**Guca2a – Guanylin in Mus musculus**

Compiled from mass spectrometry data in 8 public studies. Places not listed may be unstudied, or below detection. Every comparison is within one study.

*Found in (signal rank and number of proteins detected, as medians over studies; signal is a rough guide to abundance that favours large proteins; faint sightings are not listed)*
* cecum; #680 of 4200 (1 study)
* proximal colon; #2100 of 5900 (1 study)
* urine; #1300 of 2000 (1 study)
* intestinal organoids; #2400 of 4400 (2 studies, 1000 to 3700)
* ileum; #3200 of 6100 (1 study)
* colon; #4000 of 9400 (2 studies, 2600 to 5400)
* distal colon; #3300 of 6000 (1 study)
* colon epithelial cells; #4400 of 6800 (1 study)

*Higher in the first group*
* 24 h urine collections from adult LRP2(fl/fl);apoE-Cre mice; proximal tubule megalin deletion vs Cre-negative control, before cardiac arrest and CPR: 14x (n=2)

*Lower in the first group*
* distal colon of mice; treated vs untreated: 2.5x (n=8)
* small intestinal organoids from VillinCreER T2 Cdk8 flox/flox Cdk19 knockout mice; 4-OHT-induced Cdk8 deletion (Cdk8/19 knockout) vs ethanol vehicle: 1.8x (n=3)
* proximal colon of mice; treated vs untreated: 1.6x (n=8)

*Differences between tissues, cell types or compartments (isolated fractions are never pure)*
* Mus musculus; Lgr5-high cells vs Lgr5-low cells: 1.6x lower (n=12)